**Bos taurus AMPD3, AMP deaminase [E1BA23]**

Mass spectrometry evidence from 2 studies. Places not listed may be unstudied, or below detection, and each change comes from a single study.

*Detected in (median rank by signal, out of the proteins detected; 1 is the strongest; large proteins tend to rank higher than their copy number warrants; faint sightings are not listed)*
• arcuate nucleus	no. 2400 of 4300 (1 study)
• MDBK cells (Bos taurus with Caprine alphaherpesvirus 1)	no. 2100 of 3100 (1 study)
• MDBK cells	no. 2100 of 3100 (1 study)